# Dnajc3, DnaJ homolog subfamily C member 3, Rattus norvegicus [Q9R0T3]

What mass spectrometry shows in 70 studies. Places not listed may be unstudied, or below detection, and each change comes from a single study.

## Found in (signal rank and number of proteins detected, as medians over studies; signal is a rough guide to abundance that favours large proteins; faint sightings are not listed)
R28 cells | no. 180 of 4200 (1 study)
prostate | no. 190 of 3900 (1 study)
spermatocytes | no. 260 of 4300 (1 study)
spermatids | no. 300 of 4200 (1 study)
submandibular gland | no. 650 of 4700 (1 study)
INS-1E cells | no. 870 of 6300 (2 studies, 830 to 910)
liver | no. 610 of 3000 (14 studies, middle half 440 to 740)
bone marrow mesenchymal stromal cells | no. 1100 of 7300 (1 study)
INS-1 832/13 cells | no. 720 of 3200 (1 study)
Sertoli cells | no. 900 of 4400 (1 study)
testis | no. 750 of 3000 (4 studies, 600 to 900)
glomerulus | no. 1200 of 6200 (1 study)
primitive heart tube | no. 1300 of 7100 (1 study)
neurointermediate lobe of pituitary | no. 1300 of 7400 (2 studies, 980 to 1700)
atrial cardiomyocytes | no. 1000 of 4400 (1 study)
heart primordium | no. 1300 of 7200 (1 study)
kidney tubules | no. 1200 of 5900 (1 study)
primary hepatocytes | no. 770 of 2200 (1 study)
cardiomyocyte-neuron co-culture | no. 850 of 2500 (1 study)
lateral septum | no. 1200 of 3800 (1 study)
cardiac fibroblasts | no. 1100 of 2800 (1 study)
cultured neuronal cells | no. 1700 of 6300 (1 study)
spleen | no. 1100 of 2600 (1 study)
astrocytes | no. 1300 of 3700 (1 study)
NR8383 cells | no. 1700 of 6000 (1 study)
ovary | no. 1100 of 2400 (1 study)
kidney | no. 1400 of 4000 (6 studies, 1200 to 2700)
cardiomyocytes | no. 1500 of 4000 (3 studies, 1000 to 1700)
lung | no. 1700 of 5100 (3 studies, 1200 to 2600)
INS-1 cells | no. 1700 of 5000 (1 study)
PC12 cells | no. 1500 of 3600 (1 study)
frontal cortex | no. 2100 of 6700 (1 study)
oligodendrocyte precursor cells | no. 1600 of 3400 (1 study)
skeletal muscle | no. 1400 of 2600 (2 studies, 1100 to 1700)
cerebellar white matter | no. 2000 of 4900 (1 study)
right atrium | no. 2200 of 5700 (1 study)
left atrium | no. 2300 of 5600 (1 study)
heart | no. 2200 of 5300 (4 studies, 1700 to 2600)
heart left ventricle | no. 1800 of 3600 (2 studies, 1300 to 2400)
hippocampus | no. 2300 of 5600 (5 studies, 1800 to 3300)
right ventricle | no. 2300 of 5300 (1 study)
cerebellum molecular layer | no. 2400 of 5100 (1 study)
trigeminal ganglion | no. 2400 of 4800 (1 study)
left ventricle | no. 2600 of 5400 (1 study)
RCS cells | no. 2100 of 3400 (1 study)
cortical neurons | no. 2700 of 4700 (1 study)
spinal cord | no. 3000 of 5700 (4 studies, 1500 to 4300)
nucleus accumbens | no. 3600 of 5900 (2 studies, 3000 to 4300)

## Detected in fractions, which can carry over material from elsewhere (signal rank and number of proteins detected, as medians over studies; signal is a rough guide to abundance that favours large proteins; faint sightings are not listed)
INS-1E cells, membranes | no. 390 of 9300 (1 study)
cardiomyocytes, membranes and myofilaments | no. 230 of 1500 (1 study)
liver, microsomes | no. 500 of 5400 (1 study)
INS-1E cells, nucleus | no. 1800 of 9300 (1 study)
frontal cortex, synaptosomes | no. 1700 of 6700 (1 study)
L6 myoblasts, membranes | no. 1900 of 6200 (1 study)

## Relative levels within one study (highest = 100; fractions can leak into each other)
liver 100, testis 30, kidney 14, spleen 12, down to brain 4
testis 100, kidney 52, lung 44, skeletal muscle 40
fractions of INS-1E cells: membranes 100, whole 40, nucleus 20, cytoplasm 1

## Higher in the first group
angiotumoroid (tumor cells plus microvascular fragments) vs tumor cell spheroid — angiotumoroids of primary rat breast tumor cells co-cultured with adipose-derived microvascular fragments in low-attachment culture vs spheroids of primary rat breast tumor cells grown in low-attachment culture — 1.6x (n=4)
pregnancy (day 18 of gestation) vs non-pregnant — liver of adult female Wistar rats — 1.6x (n=7)

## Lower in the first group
thapsigargin 200 nM (16 h) vs untreated — rat INS-1E insulinoma cells — 3.8x (n=2)
thapsigargin 200 nM (24 h) vs untreated — rat INS-1E insulinoma cells — 5.1x (n=2)
ZSF1 obese HFpEF vs WKY control — liver of rats — 1.5x (n=5)

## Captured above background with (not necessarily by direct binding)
UV crosslinking vs no UV, after pacSph labelling — streptavidin pull-downs of pacSph-labelled sphingolipid-protein complexes from Sgpl1-knockout rat Ins1E cells — 3.9x (n=4, technical repeats)

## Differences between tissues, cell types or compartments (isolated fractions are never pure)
brain vs liver — Rattus norvegicus — quantified only in liver (n=3)
cardiac fibroblasts vs cardiomyocytes — Rattus norvegicus — 1.7x higher (n=3)
cytoplasm vs total lysate — Rattus norvegicus INS-1E cells — 57x lower (n=3)
membrane fraction vs total lysate — Rattus norvegicus INS-1E cells — 2.1x higher (n=3)
nucleus vs total lysate — Rattus norvegicus INS-1E cells — 2.1x lower (n=3)
kidney vs liver — Rattus norvegicus — 4.7x lower (n=3)
liver vs brain — Rattus norvegicus — 23x higher (n=8, technical repeats)
skeletal muscle vs liver, both fresh frozen — Rattus norvegicus — 19x lower (n=4)
testis vs liver, both fresh frozen — Rattus norvegicus — 2.4x lower (n=4)
testis vs kidney — Rattus norvegicus — 2x higher (n=4)
testis vs liver — Rattus norvegicus — 2.2x lower (n=3)